# Mus musculus Tle1 Transducin-like enhancer protein 1

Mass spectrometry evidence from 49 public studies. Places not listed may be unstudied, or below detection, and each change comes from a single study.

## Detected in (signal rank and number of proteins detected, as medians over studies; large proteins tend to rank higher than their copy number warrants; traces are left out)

thymus — no. 1900 of 8000 (1 study)
retinal progenitor cells — no. 1600 of 4700 (1 study)
inhibitory forebrain neurons — no. 1600 of 3800 (1 study)
astrocytes — no. 2300 of 6200 (1 study)
kidney glomerulus — no. 2800 of 8800 (1 study)
mini-oocytes — no. 2400 of 6000 (1 study)
ovary — no. 2900 of 6900 (2 studies, 1700 to 4100)
midbrain — no. 2500 of 5100 (1 study)
somites — no. 3300 of 7500 (1 study)
anterior presomitic mesoderm — no. 3400 of 7500 (1 study)
embryonic fibroblasts — no. 3500 of 7600 (6 studies, 2200 to 4900)
posterior presomitic mesoderm — no. 3500 of 7400 (1 study)
hippocampus — no. 3600 of 7200 (4 studies, 2000 to 4500)
testis — no. 4100 of 8900 (2 studies, 2800 to 5400)
cortex — no. 3600 of 6700 (1 study)
spleen — no. 4100 of 8100 (3 studies, 3100 to 4900)
colon — no. 4500 of 8800 (3 studies, 4400 to 5000)
brain — no. 4100 of 7300 (2 studies, 4000 to 4300)
cortical neurons — no. 4100 of 7000 (2 studies, 3300 to 4800)
liver — no. 4200 of 7300 (6 studies, 3200 to 4400)
lung — no. 4700 of 9100 (3 studies, 3300 to 6300)
ML-1 cells — no. 4500 of 7100 (1 study)
thoracic aorta — no. 5000 of 7900 (1 study)
lung fibroblasts — no. 4800 of 7100 (1 study)
cerebral cortex — no. 4900 of 7000 (1 study)
retina — no. 5100 of 7700 (1 study)
C2C12 cells — no. 5000 of 7200 (1 study)

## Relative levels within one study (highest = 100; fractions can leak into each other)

fractions of neural stem cells: cytosol 100, whole 78, nucleus 20

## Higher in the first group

anti-IgM (40 h) vs naive — B cells purified from lymph nodes of adult C57BL/6 mice — 1.7x (n=3)
anti-IgM + anti-CD40 + IL-4 (40 h) vs naive — B cells purified from lymph nodes of adult C57BL/6 mice — 1.7x (n=3)
anti-IgM + IL-4 (40 h) vs naive — B cells purified from lymph nodes of adult C57BL/6 mice — 1.9x (n=3)
NPLC0393 vs no NPLC0393, both with CCl4 — liver of male C57BL/6 mice — 1.5x (n=3)
450 mOsm/l medium vs 350 mOsm/l control, both at 37 °C — quiescent primary lung fibroblasts from mice, grown to confluence in culture — 1.3x (n=2)

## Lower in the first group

4 weeks vs 1 week of age — kidney of C57BL/6J mice — 2.3x (n=10)
32 °C vs 37 °C, both in 350 mOsm/l medium — quiescent primary lung fibroblasts from mice, grown to confluence in culture — 1.4x (n=2)
zygotene vs leptotene spermatocytes — sorted male germ cells from mouse testis — 2.1x (n=3)

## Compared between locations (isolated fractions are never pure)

nucleus vs cytosol — mouse neural stem cells — 4.9x lower (n=4)

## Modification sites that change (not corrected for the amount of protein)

S261 phosphorylation (Q62440): EPO vs untreated, wild-type JAK2 — mouse Ba/F3 pro-B cells expressing JAK2 — 1.8x higher (n=4)
S284 phosphorylation (Q62440): dexamethasone vs untreated, both insulin-stimulated — mouse 3T3-L1 adipocytes differentiated in culture — 5.3x higher (n=4)
S284 phosphorylation (Q62440): dexamethasone vs untreated, both unstimulated — mouse 3T3-L1 adipocytes differentiated in culture — 3.8x higher (n=4)
S284 phosphorylation (Q62440): JAK2 V617F vs wild-type JAK2, both untreated — mouse Ba/F3 pro-B cells expressing JAK2 — quantified only in WT untreated (n=4)
S284 phosphorylation (Q62440): EPO vs untreated, wild-type JAK2 — mouse Ba/F3 pro-B cells expressing JAK2 — 2.4x lower (n=4)
S284 phosphorylation (Q62440): ruxolitinib and EPO vs EPO alone, wild-type JAK2 — mouse Ba/F3 pro-B cells expressing JAK2 — 1.6x higher (n=4)
S284 phosphorylation (Q62440): 4OHT induction of cRAF-ErT2 (2 h) vs non-induced, both with DMSO — Erk1-knockout, Erk2-null mouse embryonic stem cells expressing analogue-sensitive Erk2 Q103A and inducible cRAF-ErT2 — 1.5x lower (n=3)
S284 phosphorylation (Q62440): 1-NM-PP1 vs DMSO pretreatment, both with 4OHT induction — Erk1-knockout, Erk2-null mouse embryonic stem cells expressing analogue-sensitive Erk2 Q103A and inducible cRAF-ErT2 — 1.4x higher (n=3)